Danio rerio rbbp5 (Retinoblastoma-binding protein 5)

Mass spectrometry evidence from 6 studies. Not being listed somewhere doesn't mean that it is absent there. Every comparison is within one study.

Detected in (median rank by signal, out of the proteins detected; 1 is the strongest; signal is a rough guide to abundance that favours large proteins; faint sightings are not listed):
* PAC2 cells: no. 1900 of 6400 (1 study)
* sperm: no. 2500 of 4700 (1 study)
* larva: no. 3100 of 6000 (1 study)
* embryo: no. 3900 of 7700 (1 study)
* atrium: no. 3700 of 5300 (1 study)
* larval trunk: no. 4200 of 6800 (1 study)